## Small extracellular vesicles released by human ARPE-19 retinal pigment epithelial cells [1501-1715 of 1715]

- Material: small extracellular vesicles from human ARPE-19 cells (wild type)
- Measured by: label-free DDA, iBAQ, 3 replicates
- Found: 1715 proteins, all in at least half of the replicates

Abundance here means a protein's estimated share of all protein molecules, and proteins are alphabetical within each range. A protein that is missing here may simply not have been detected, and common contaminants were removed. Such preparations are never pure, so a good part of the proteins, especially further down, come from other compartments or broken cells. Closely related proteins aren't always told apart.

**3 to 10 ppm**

| Symbol | Accession | Description | Annotated in |
| --- | --- | --- | --- |
| AAK1 | Q2M2I8 | AP2-associated protein kinase 1 | cell membrane and membrane |
| ACAA1 | P09110 | 3-ketoacyl-CoA thiolase, peroxisomal | peroxisome |
| ADGRL2 | O95490 | Adhesion G protein-coupled receptor L2 | postsynaptic cell membrane |
| AMPD2 | Q01433 | AMP deaminase 2 |  |
| ANKFY1 | Q9P2R3 | Rabankyrin-5 | cytoplasm and endosome membrane |
| AP1S1 | P61966 | AP-1 complex subunit sigma-1A | Golgi and cytoplasmic vesicle membrane |
| ARMC9 | Q7Z3E5 | LisH domain-containing protein ARMC9 | cytoplasm and cytoskeleton |
| ARRB2 | P32121 | Beta-arrestin-2 | cytoplasm and nucleus |
| ATAD1 | Q8NBU5 | Outer mitochondrial transmembrane helix translocase | mitochondrion and peroxisome |
| ATG9A | Q7Z3C6 | Autophagy-related protein 9A | preautophagosomal structure membrane and cytoplasmic vesicle |
| ATP11C | Q8NB49 | Phospholipid-transporting ATPase IG | cell membrane and endoplasmic reticulum |
| ATP13A1 | Q9HD20 | Endoplasmic reticulum transmembrane helix translocase | endoplasmic reticulum |
| ATP2B3 | Q16720 | Plasma membrane calcium-transporting ATPase 3 | cell membrane and presynaptic cell membrane |
| ATP6AP2 | O75787 | Renin receptor | endoplasmic reticulum and lysosome |
| ATP7A | Q04656 | Copper-transporting ATPase 1 | Golgi and cell membrane |
| ATRN | O75882 | Attractin | cell membrane and secreted |
| BLMH | Q13867 | Bleomycin hydrolase | cytoplasm and cytoplasmic granule |
| CANT1 | Q8WVQ1 | Soluble calcium-activated nucleotidase 1 | endoplasmic reticulum and Golgi |
| CARS1 | P49589 | Cysteine--tRNA ligase, cytoplasmic | cytoplasm |
| CC2D1A | Q6P1N0 | Coiled-coil and C2 domain-containing protein 1A | cytoplasm and nucleus |
| CC2D1B | Q5T0F9 | Coiled-coil and C2 domain-containing protein 1B | nucleus |
| CCDC186 | Q7Z3E2 | Coiled-coil domain-containing protein 186 |  |
| CCDC80 | Q76M96 | Coiled-coil domain-containing protein 80 | secreted and extracellular space |
| CCNYL1 | Q8N7R7 | Cyclin-Y-like protein 1 | cell membrane |
| CCPG1 | Q9ULG6 | Cell cycle progression protein 1 | cytoplasmic granule membrane |
| CEMIP2 | Q9UHN6 | Cell surface hyaluronidase CEMIP2 | cell membrane |
| COL1A2 | P08123 | Collagen alpha-2(I) chain | secreted and extracellular space |
| COL6A2 | P12110 | Collagen alpha-2(VI) chain | secreted and extracellular space |
| COPB2 | P35606 | Coatomer subunit beta' | cytoplasm and cytosol |
| CPNE2 | Q96FN4 | Copine-2 | cytoplasm and nucleus |
| CPQ | Q9Y646 | Carboxypeptidase Q | endoplasmic reticulum and Golgi |
| DAAM2 | Q86T65 | Disheveled-associated activator of morphogenesis 2 |  |
| DAGLB | Q8NCG7 | Diacylglycerol lipase-beta | cell membrane |
| DCTN1 | Q14203 | Dynactin subunit 1 | cytoplasm and cytoskeleton |
| DCTN2 | Q13561 | Dynactin subunit 2 | cytoplasm and cytoskeleton |
| DDB1 | Q16531 | DNA damage-binding protein 1 | cytoplasm and nucleus |
| DDX5 | P17844 | Probable ATP-dependent RNA helicase DDX5 | nucleus and nucleolus |
| DNAJC3 | Q13217 | DnaJ homolog subfamily C member 3 | endoplasmic reticulum |
| DNM1L | O00429 | Dynamin-1-like protein | cytoplasm and cytosol |
| DOCK5 | Q9H7D0 | Dedicator of cytokinesis protein 5 | cytoplasm and cell membrane |
| DOCK9 | Q9BZ29 | Dedicator of cytokinesis protein 9 | endomembrane system |
| DPM1 | O60762 | Dolichol-phosphate mannosyltransferase subunit 1 | endoplasmic reticulum |
| EEIG1 | Q5T9C2 | Early estrogen-induced gene 1 protein | nucleus and cytoplasm |
| EEPD1 | Q7L9B9 | Endonuclease/exonuclease/phosphatase family domain-containing protein 1 |  |
| EFCAB14 | O75071 | EF-hand calcium-binding domain-containing protein 14 |  |
| EFEMP1 | Q12805 | EGF-containing fibulin-like extracellular matrix protein 1 | secreted and extracellular space |
| EFR3A | Q14156 | Protein EFR3 homolog A | cell membrane and cytoplasm |
| EHHADH | Q08426 | Peroxisomal bifunctional enzyme | peroxisome |
| EIF3B | P55884 | Eukaryotic translation initiation factor 3 subunit B | cytoplasm and stress granule |
| EIF3C/EIF3CL | Q99613 | Eukaryotic translation initiation factor 3 subunit C | cytoplasm |
| EIF4G2 | P78344 | Eukaryotic translation initiation factor 4 gamma 2 |  |
| ENPP1 | P22413 | Ectonucleotide pyrophosphatase/phosphodiesterase family member 1 | cell membrane and basolateral cell membrane |
| EPB41L4A | Q9HCS5 | Band 4.1-like protein 4A | cytoplasm and cytoskeleton |
| EPRS1 | P07814 | Bifunctional glutamate/proline--tRNA ligase | cytoplasm and cytosol |
| EPS15L1 | Q9UBC2 | Epidermal growth factor receptor substrate 15-like 1 | cell membrane and nucleus |
| EPS8L2 | Q9H6S3 | Epidermal growth factor receptor kinase substrate 8-like protein 2 | cytoplasm and cell projection |
| ERBB2 | P04626 | Receptor tyrosine-protein kinase erbB-2 | cell membrane and cell projection |
| ERP29 | P30040 | Endoplasmic reticulum resident protein 29 | endoplasmic reticulum and melanosome |
| ETF1 | P62495 | Eukaryotic peptide chain release factor subunit 1 | cytoplasm |
| EXOC1 | Q9NV70 | Exocyst complex component 1 | midbody and midbody ring |
| EXOC4 | Q96A65 | Exocyst complex component 4 | midbody and midbody ring |
| EXOC8 | Q8IYI6 | Exocyst complex component 8 | cytoplasm and perinuclear region |
| FBXL2 | Q9UKC9 | F-box/LRR-repeat protein 2 | membrane |
| FIBP | O43427 | Acidic fibroblast growth factor intracellular-binding protein | nucleus and endomembrane system |
| FKBP10 | Q96AY3 | Peptidyl-prolyl cis-trans isomerase FKBP10 | endoplasmic reticulum |
| GAA | P10253 | Lysosomal alpha-glucosidase | lysosome |
| GALNT10 | Q86SR1 | Polypeptide N-acetylgalactosaminyltransferase 10 | Golgi |
| GIT1 | Q9Y2X7 | ARF GTPase-activating protein GIT1 | cytoplasm and synapse |
| GNA12 | Q03113 | Guanine nucleotide-binding protein subunit alpha-12 | cell membrane and lateral cell membrane |
| GOLGA4 | Q13439 | Golgin subfamily A member 4 | cytoplasm and Golgi |
| GOT2 | P00505 | Aspartate aminotransferase, mitochondrial | mitochondrion and cell membrane |
| GPX8 | Q8TED1 | Probable glutathione peroxidase 8 | membrane |
| GTF2I | P78347 | General transcription factor II-I | cytoplasm and nucleus |
| HSPH1 | A0A0A0MSM0 | Heat shock protein 105 kDa |  |
| IDH2 | P48735 | Isocitrate dehydrogenase [NADP], mitochondrial | mitochondrion |
| IKBIP | Q70UQ0 | Inhibitor of nuclear factor kappa-B kinase-interacting protein | endoplasmic reticulum |
| IL6ST | P40189 | Interleukin-6 receptor subunit beta | cell membrane and secreted |
| INPP5A | Q14642 | Inositol polyphosphate-5-phosphatase A | cell membrane and cell projection |
| IRS2 | Q9Y4H2 | Insulin receptor substrate 2 | cytoplasm and cytosol |
| ITGA2 | P17301 | Integrin alpha-2 | membrane |
| ITPR3 | Q14573 | Inositol 1,4,5-trisphosphate-gated calcium channel ITPR3 | endoplasmic reticulum and cytoplasmic vesicle |
| ITPRID2 | P28290 | Protein ITPRID2 | cytoplasm |
| KIF14 | Q15058 | Kinesin-like protein KIF14 | nucleus and cytoplasm |
| LAMB1 | P07942 | Laminin subunit beta-1 | secreted and extracellular space |
| LEMD2 | Q8NC56 | LEM domain-containing protein 2 | nucleus and cytoplasm |
| LIMA1 | Q9UHB6 | LIM domain and actin-binding protein 1 | cytoplasm and cell junction |
| LLGL1 | Q15334 | Lethal(2) giant larvae protein homolog 1 | early endosome membrane and Golgi |
| MAP4K4 | O95819 | Mitogen-activated protein kinase kinase kinase kinase 4 | cytoplasm |
| MGAT2 | Q10469 | Alpha-1,6-mannosyl-glycoprotein 2-beta-N-acetylglucosaminyltransferase | Golgi |
| MIA3 | Q5JRA6 | Transport and Golgi organization protein 1 homolog | endoplasmic reticulum |
| MMP15 | P51511 | Matrix metalloproteinase-15 | membrane |
| MPRIP | Q6WCQ1 | Myosin phosphatase Rho-interacting protein | cytoplasm and cytoskeleton |
| MTMR1 | Q13613 | Phosphatidylinositol-3-phosphate phosphatase MTMR1 | cell membrane and cytoplasm |
| MYO1D | O94832 | Unconventional myosin-Id | cytoplasm and perikaryon |
| MYO7A | Q13402 | Unconventional myosin-VIIa | cytoplasm and cell cortex |
| NAGLU | P54802 | Alpha-N-acetylglucosaminidase | lysosome |
| NCLN | Q969V3 | BOS complex subunit NCLN | endoplasmic reticulum |
| NID1 | P14543 | Nidogen-1 | secreted and extracellular space |
| NOMO3/NOMO2 | P69849 | BOS complex subunit NOMO3 | endoplasmic reticulum |
| P2RX4 | Q99571 | P2X purinoceptor 4 | cell membrane and lysosome |
| PABPC1/PABPC3 | P11940 | Polyadenylate-binding protein 1 | cytoplasm and stress granule |
| PAIP1 | Q9H074 | Polyadenylate-binding protein-interacting protein 1 | cytoplasm |
| PAPSS2 | O95340 | Bifunctional 3'-phosphoadenosine 5'-phosphosulfate synthase 2 |  |
| PDLIM7 | Q9NR12 | PDZ and LIM domain protein 7 | cytoplasm and cytoskeleton |
| PDXK | O00764 | Pyridoxal kinase | cytoplasm and cytosol |
| PI4KA | P42356 | Phosphatidylinositol 4-kinase alpha | cytoplasm and cell membrane |
| PIGU | Q9H490 | GPI-anchor transamidase component PIGU | endoplasmic reticulum |
| PIK3C2A | O00443 | Phosphatidylinositol 4-phosphate 3-kinase C2 domain-containing subunit alpha | cell membrane and cytoplasmic vesicle |
| PIK3R1 | P27986 | Phosphatidylinositol 3-kinase regulatory subunit alpha |  |
| PIP5K1A/PIPSL | Q99755 | Phosphatidylinositol 4-phosphate 5-kinase type-1 alpha | cell membrane and cytoplasm |
| PLCB3 | Q01970 | 1-phosphatidylinositol 4,5-bisphosphate phosphodiesterase beta-3 | cytoplasm and membrane |
| POGLUT3 | Q7Z4H8 | Protein O-glucosyltransferase 3 | endoplasmic reticulum |
| PPP1R12C | Q9BZL4 | Protein phosphatase 1 regulatory subunit 12C | cytoplasm and cytoskeleton |
| PRKAG1 | P54619 | 5'-AMP-activated protein kinase subunit gamma-1 |  |
| PRKCD | Q05655 | Protein kinase C delta type | cytoplasm and perinuclear region |
| PSMD1 | Q99460 | 26S proteasome non-ATPase regulatory subunit 1 |  |
| RARS1 | P54136 | Arginine--tRNA ligase, cytoplasmic | cytoplasm and cytosol |
| RICTOR | Q6R327 | Rapamycin-insensitive companion of mTOR | cell membrane and endoplasmic reticulum |
| RNPEP | Q9H4A4 | Aminopeptidase B | secreted |
| RPS6KA3 | P51812 | Ribosomal protein S6 kinase alpha-3 | nucleus and cytoplasm |
| RRBP1 | Q9P2E9 | Ribosome-binding protein 1 | endoplasmic reticulum |
| RRM1 | P23921 | Ribonucleoside-diphosphate reductase large subunit | cytoplasm |
| RTCB | Q9Y3I0 | RNA-splicing ligase RtcB homolog | nucleus and cytoplasm |
| RTRAF | Q9Y224 | RNA transcription, translation and transport factor protein | nucleus and cytoplasm |
| SEC24B | O95487 | Protein transport protein Sec24B | cytoplasmic vesicle and copii-coated vesicle membrane |
| SEMA3C | Q99985 | Semaphorin-3C | secreted |
| SH3BP4 | Q9P0V3 | SH3 domain-binding protein 4 | membrane and clathrin-coated pit |
| SH3KBP1 | Q96B97 | SH3 domain-containing kinase-binding protein 1 | cytoplasm and cytoskeleton |
| SLC12A8 | A0AV02 | Solute carrier family 12 member 8 | membrane |
| SLC20A2 | Q08357 | Sodium-dependent phosphate transporter 2 | cell membrane and apical cell membrane |
| SLC25A6 | P12236 | ADP/ATP translocase 3 | mitochondrion and membrane |
| SLC35A1 | P78382 | CMP-sialic acid transporter | Golgi |
| SLC38A10 | Q9HBR0 | Solute carrier family 38 member 10 | membrane |
| SLC38A7 | Q9NVC3 | Sodium-coupled neutral amino acid transporter 7 | lysosome and cell projection |
| SLC39A11 | Q8N1S5 | Zinc transporter ZIP11 | cell membrane and nucleus |
| SLC9A8 | Q9Y2E8 | Sodium/hydrogen exchanger 8 | Golgi and endosome |
| SLIT3 | O75094 | Slit homolog 3 protein | secreted |
| SLK | Q9H2G2 | STE20-like serine/threonine-protein kinase | cytoplasm |
| SNX18 | Q96RF0 | Sorting nexin-18 | endomembrane system and endosome membrane |
| SORL1 | Q92673 | Sortilin-related receptor | Golgi and endosome membrane |
| SPART | Q8N0X7 | Spartin | cytoplasm and midbody |
| SWAP70 | Q9UH65 | Switch-associated protein 70 | cytoplasm and cell membrane |
| SYNCRIP | O60506 | Heterogeneous nuclear ribonucleoprotein Q | cytoplasm and microsome |
| TAOK1 | Q7L7X3 | Serine/threonine-protein kinase TAO1 | cytoplasm |
| TAX1BP1 | Q86VP1 | Tax1-binding protein 1 | cytoplasm and mitochondrion |
| TCTN2 | Q96GX1 | Tectonic-2 | membrane and cytoplasm |
| TENM3 | Q9P273 | Teneurin-3 | cell membrane and cell projection |
| TMEM151A | Q8N4L1 | Transmembrane protein 151A | endoplasmic reticulum and cell projection |
| TMEM184C | Q9NVA4 | Transmembrane protein 184C | membrane |
| TRIM34 | Q9BYJ4 | E3 ubiquitin-protein ligase TRIM34 | cytoplasm and mitochondrion |
| TTN | Q8WZ42 | Titin | cytoplasm and nucleus |
| TVP23B/TVP23C | Q9NYZ1 | Golgi apparatus membrane protein TVP23 homolog B | membrane |
| TWF2/TLR9 | Q6IBS0 | Twinfilin-2 | cytoplasm and cytoskeleton |
| UFC1 | Q9Y3C8 | Ubiquitin-fold modifier-conjugating enzyme 1 |  |
| UGGT1 | Q9NYU2 | UDP-glucose:glycoprotein glucosyltransferase 1 | endoplasmic reticulum |
| USP8 | P40818 | Ubiquitin carboxyl-terminal hydrolase 8 | cytoplasm and nucleus |
| VAC14 | Q08AM6 | Protein VAC14 homolog | endosome membrane and microsome membrane |
| VPS11 | Q9H270 | Vacuolar protein sorting-associated protein 11 homolog | endosome and late endosome membrane |
| VPS26B | Q4G0F5 | Vacuolar protein sorting-associated protein 26B | cytoplasm and membrane |
| XPNPEP1 | Q9NQW7 | Xaa-Pro aminopeptidase 1 | cytoplasm and cytosol |
| XPO1 | O14980 | Exportin-1 | cytoplasm and nucleus |
| ZC3HAV1 | Q7Z2W4 | Zinc finger CCCH-type antiviral protein 1 | cytoplasm and nucleus |
| ZDHHC2 | Q9UIJ5 | Palmitoyltransferase ZDHHC2 | postsynaptic density and postsynaptic recycling endosome membrane |

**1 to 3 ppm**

| Symbol | Protein id | Protein name | Annotated in |
| --- | --- | --- | --- |
| AP3B1 | O00203 | AP-3 complex subunit beta-1 | cytoplasmic vesicle and clathrin-coated vesicle membrane |
| ATP8B1 | O43520 | Phospholipid-transporting ATPase IC | cell membrane and apical cell membrane |
| CAD | P27708 | Multifunctional protein CAD | cytoplasm and nucleus |
| CDC42BPB | Q9Y5S2 | Serine/threonine-protein kinase MRCK beta | cytoplasm and cell membrane |
| CKAP5 | Q14008 | Cytoskeleton-associated protein 5 | cytoplasm and cytoskeleton |
| COL5A1 | P20908 | Collagen alpha-1(V) chain | secreted and extracellular space |
| CTNNAL1 | Q9UBT7 | Alpha-catulin | cytoplasm and cytoskeleton |
| CUL1 | Q13616 | Cullin-1 |  |
| CUL5 | Q93034 | Cullin-5 | nucleus |
| DAAM1 | Q9Y4D1 | Disheveled-associated activator of morphogenesis 1 | cytoplasm and cytoskeleton |
| DIP2C | Q9Y2E4 | Disco-interacting protein 2 homolog C |  |
| DMBT1 | Q9UGM3 | Scavenger receptor cysteine-rich domain-containing protein DMBT1 | secreted |
| DSP | P15924 | Desmoplakin | cell junction and desmosome |
| FAT4 | Q6V0I7 | Protocadherin Fat 4 | membrane |
| GUSB | P08236 | Beta-glucuronidase | lysosome |
| HDLBP | Q00341 | Vigilin | cytoplasm and nucleus |
| IGSF3 | O75054 | Immunoglobulin superfamily member 3 | membrane |
| ITCH | Q96J02 | E3 ubiquitin-protein ligase Itchy homolog | cell membrane and cytoplasm |
| KLC2 | Q9H0B6 | Kinesin light chain 2 | cytoplasm and cytoskeleton |
| LAMA4 | Q16363 | Laminin subunit alpha-4 | secreted and extracellular space |
| LAMB2 | P55268 | Laminin subunit beta-2 | secreted and extracellular space |
| LOX | P28300 | Protein-lysine 6-oxidase | secreted and extracellular space |
| LRRC8E | Q6NSJ5 | Volume-regulated anion channel subunit LRRC8E | cell membrane and endoplasmic reticulum |
| MACF1 | H3BPE1 | Microtubule actin crosslinking factor 1 |  |
| MEGF8 | Q7Z7M0 | Multiple epidermal growth factor-like domains protein 8 | membrane |
| MYO10 | Q9HD67 | Unconventional myosin-X | cytoplasm and cytosol |
| NBAS | A2RRP1 | NBAS subunit of NRZ tethering complex | cytoplasm and endoplasmic reticulum |
| NCOA4 | Q13772 | Nuclear receptor coactivator 4 | cytoplasmic vesicle and autophagosome |
| NOTCH1 | P46531 | Neurogenic locus notch homolog protein 1 | cell membrane and late endosome membrane |
| NUP210 | Q8TEM1 | Nuclear pore membrane glycoprotein 210 | nucleus and nuclear pore complex |
| OSBPL1A | Q9BXW6 | Oxysterol-binding protein-related protein 1 | late endosome |
| P4HA1 | P13674 | Prolyl 4-hydroxylase subunit alpha-1 | endoplasmic reticulum |
| PARD3B | Q8TEW8 | Partitioning defective 3 homolog B | endomembrane system and cell junction |
| PIEZO1 | Q92508 | Piezo-type mechanosensitive ion channel component 1 | endoplasmic reticulum and cell membrane |
| PLXNA1 | Q9UIW2 | Plexin-A1 | cell membrane |
| PLXNB1 | O43157 | Plexin-B1 | cell membrane and secreted |
| PSD3 | Q9NYI0 | PH and SEC7 domain-containing protein 3 | cell membrane and cell projection |
| RASA3 | Q14644 | Ras GTPase-activating protein 3 | cell membrane |
| STX18 | Q9P2W9 | Syntaxin-18 | endoplasmic reticulum and Golgi |
| TAOK3 | Q9H2K8 | Serine/threonine-protein kinase TAO3 | cytoplasm and cell membrane |
| TET1 | Q8NFU7 | Methylcytosine dioxygenase TET1 | nucleus and chromosome |
| TGFBRAP1 | Q8WUH2 | Transforming growth factor-beta receptor-associated protein 1 | cytoplasm and early endosome |
| TJP2 | Q9UDY2 | Tight junction protein 2 | cell junction and adherens junction |
| TOGARAM1 | Q9Y4F4 | TOG array regulator of axonemal microtubules protein 1 | cell projection and cilium |
| TRIP11 | Q15643 | Thyroid receptor-interacting protein 11 | Golgi and cytoplasm |
| ULK3 | Q6PHR2 | Serine/threonine-protein kinase ULK3 | cytoplasm |
| VPS13C | Q709C8 | Intermembrane lipid transfer protein VPS13C | mitochondrion and lipid droplet |
| WWP2/WWP1 | O00308 | NEDD4-like E3 ubiquitin-protein ligase WWP2 | nucleus |

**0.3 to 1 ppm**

| Gene name | Protein id | Description | Annotated in |
| --- | --- | --- | --- |
| ANK3 | Q12955 | Ankyrin-3 | cytoplasm and cytoskeleton |
| FAT3 | Q8TDW7 | Protocadherin Fat 3 | membrane |
| FBN2 | P35556 | Fibrillin-2 | secreted and extracellular space |
| USP9X | Q93008 | Ubiquitin carboxyl-terminal hydrolase 9X | cytoplasm and cytosol |